# Four-jointed box protein 1 (FJX1), Homo sapiens

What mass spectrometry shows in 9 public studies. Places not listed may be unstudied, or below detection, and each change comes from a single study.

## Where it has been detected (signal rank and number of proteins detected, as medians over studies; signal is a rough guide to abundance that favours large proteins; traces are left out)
cortical organoids	no. 4100 of 6100 (1 study)
cerebral organoids	no. 5400 of 7800 (1 study)

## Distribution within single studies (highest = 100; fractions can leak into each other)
MDA-MB-157 cells 100, HCC1143 cells 95, CAL-51 cells 76, SUM149PT cells 64, down to MCF7 cells 35

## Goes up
10-week cortical organoids differentiated from human induced pluripotent stem cells vs human induced pluripotent stem cells (UCLiOO017-A-1 line); cortical organoids (IDMA medium) vs undifferentiated iPSCs: quantified only in IDMA organoid (n=3)
10-week cortical organoids differentiated from human induced pluripotent stem cells vs human induced pluripotent stem cells (UCLiOO017-A-1 line); cortical organoids (BrainPhys medium) vs undifferentiated iPSCs: quantified only in BrainPhys organoid (n=3)
human iPSC-derived cells carrying doxycycline-inducible NGN2, cultured feeder-free; day 7 of neuronal induction vs undifferentiated iPSCs: quantified only in Day 7 neurons (n=3)
human iPSC-derived cells carrying doxycycline-inducible NGN2, cultured feeder-free; day 14 of neuronal induction vs undifferentiated iPSCs: quantified only in Day 14 neurons (n=3)
human ReNcell neural stem cells differentiated into neurons; day 18 vs day 0 of neuronal induction, 3D culture: 1.4x (n=2)
human SU-DHL-6 diffuse large B cell lymphoma cells; DOT1L inhibitor plus EZH2 inhibitor vs DMSO: 1.9x (n=4)
intact dorsal forebrain-enriched telencephalic organoids grown from human H9 embryonic stem cells; day 60 vs day 40: 1.3x (n=3)

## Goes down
serum-free culture medium of human MDA-MB-231 breast cancer cells; palbociclib (7 days) vs DMSO: 2x (n=3)
human ReNcell neural stem cells differentiated into neurons; day 8 vs day 0 of neuronal induction, 2D culture: 1.3x (n=2)

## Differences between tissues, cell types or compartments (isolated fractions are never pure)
extracellular vesicles from human MDA-MB-231 breast cancer cells; MoVes vs small EVs: 5.2x lower (n=3)